Saccharomyces cerevisiae SCW11 – Probable family 17 glucosidase SCW11

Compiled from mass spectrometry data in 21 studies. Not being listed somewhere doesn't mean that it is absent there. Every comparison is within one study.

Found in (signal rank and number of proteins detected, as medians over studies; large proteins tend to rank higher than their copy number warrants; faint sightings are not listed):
- colonies: no. 740 of 2500 (1 study)
- cultured cells: no. 1900 of 3800 (17 studies, middle half 1700 to 2300)

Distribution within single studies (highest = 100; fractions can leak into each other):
- fractions of cultured cells: 50 kDa filter retentate 100, 100 kDa filter retentate 23, 30 kDa filter retentate 16

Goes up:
- nitrogen limitation (C/N 30) vs carbon limitation, in Saccharomyces cerevisiae chemostat cultures at dilution rate 0.2 per hour: 1.4× (n=2)
- desiccated and rehydrated soluble fraction vs total lysate, in clarified lysate of Saccharomyces cerevisiae BY4742 cells from log-phase culture: 1.9× (n=3)

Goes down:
- whi2 deletion vs wild type, in Saccharomyces cerevisiae P1 strain colonies grown 4 days on GMA medium: 1.9× (n=3)
- psr1 psr2 double deletion vs wild type, in Saccharomyces cerevisiae P1 strain colonies grown 4 days on GMA medium: 2.1× (n=3)
- rpn4 deletion vs wild type, both untreated, in wild-type Saccharomyces cerevisiae cells grown in SCD medium: 1.7× (n=4)
- Zeocin vs untreated, in wild-type cells, in chromatin fraction of alpha-factor G1-arrested Saccharomyces cerevisiae cells: 2.1× (n=3)
- 2 h glycerol at 37°C vs glucose, wild type, in Saccharomyces cerevisiae BY4741 cells: 3.2× (n=4)